Title: TG 16:1_42:5

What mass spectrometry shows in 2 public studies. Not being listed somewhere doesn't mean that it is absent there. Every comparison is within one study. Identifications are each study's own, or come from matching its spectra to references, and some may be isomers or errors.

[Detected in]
* liver (Mus musculus) | 1 study
* liver tumor (Mus musculus) | 1 study

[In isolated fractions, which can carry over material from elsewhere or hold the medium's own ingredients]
* SH-SY5Y cells, endolysosomes (Homo sapiens) | 1 study

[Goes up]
* high fat diet vs control diet, both PBS injected, in liver of adult male C57BL/6N mice: 9.5× (n=4)